## blvra (Biliverdin reductase A) in Danio rerio

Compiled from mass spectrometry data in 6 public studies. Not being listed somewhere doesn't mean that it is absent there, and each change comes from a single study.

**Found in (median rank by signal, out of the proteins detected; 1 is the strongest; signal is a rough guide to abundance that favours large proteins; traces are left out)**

atrium | #1200 of 5300 (1 study)
ventricle | #1500 of 5000 (1 study)
sperm | #2100 of 4700 (1 study)
larva | #2600 of 6000 (1 study)
larval trunk | #2900 of 6800 (1 study)
PAC2 cells | #3700 of 6400 (1 study)
liver | #3500 of 5200 (1 study)